# Smpd1 (Sphingomyelin phosphodiesterase) in Rattus norvegicus [Q5XIA6]

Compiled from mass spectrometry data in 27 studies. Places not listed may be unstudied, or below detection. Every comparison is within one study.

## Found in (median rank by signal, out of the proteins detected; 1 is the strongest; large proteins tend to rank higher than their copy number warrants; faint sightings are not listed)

- oligodendrocyte precursor cells | rank 1300 of 3400 (1 study)
- Sertoli cells | rank 1700 of 4400 (1 study)
- atrial cardiomyocytes | rank 1800 of 4400 (1 study)
- INS-1E cells | rank 3000 of 10000 (1 study)
- urine | rank 1300 of 1900 (1 study)
- cultured neuronal cells | rank 2800 of 6300 (1 study)
- bone marrow mesenchymal stromal cells | rank 3200 of 7300 (1 study)
- liver | rank 2400 of 4100 (5 studies, 1800 to 2600)
- RCS cells | rank 2300 of 3400 (1 study)
- neurointermediate lobe of pituitary | rank 3400 of 7400 (2 studies, 3300 to 3600)
- cardiomyocytes | rank 2700 of 4700 (2 studies, 2700 to 2800)
- PC12 cells | rank 2600 of 3900 (1 study)
- heart | rank 3100 of 4600 (3 studies, 1800 to 3100)
- frontal cortex | rank 3500 of 5800 (2 studies, 3200 to 3800)
- kidney | rank 4800 of 7600 (2 studies, 4100 to 5600)

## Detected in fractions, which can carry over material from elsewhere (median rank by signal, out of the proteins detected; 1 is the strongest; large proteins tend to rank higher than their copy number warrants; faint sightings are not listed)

- INS-1E cells, membranes | rank 1900 of 9300 (1 study)

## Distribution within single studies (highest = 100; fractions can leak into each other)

- angiotumoroids 100, microvascular fragment spheroids 88, tumor cell spheroids 38
- fractions of INS-1E cells: membranes 100, whole 54, nucleus 21, cytoplasm 6

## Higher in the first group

- angiotumoroid (tumor cells plus microvascular fragments) vs tumor cell spheroid — angiotumoroids of primary rat breast tumor cells co-cultured with adipose-derived microvascular fragments in low-attachment culture vs spheroids of primary rat breast tumor cells grown in low-attachment culture — 2.6× (n=4)
- 3 days of differentiation vs undifferentiated myoblasts — membrane-enriched fraction of rat L6 myoblast cell line differentiated into myotubes — 1.5× (n=3)
- iE-DAP (24 h) vs untreated — rat alveolar macrophage NR8383 cells — 2.4× (n=4)

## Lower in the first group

- NHE6 knockout vs wild type — hippocampus of 8.5-month-old male rats — 1.4× (n=7)

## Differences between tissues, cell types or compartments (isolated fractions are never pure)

- cytoplasm vs total lysate — Rattus norvegicus INS-1E cells — 12× lower (n=3)
- nucleus vs total lysate — Rattus norvegicus INS-1E cells — 2.5× lower (n=3)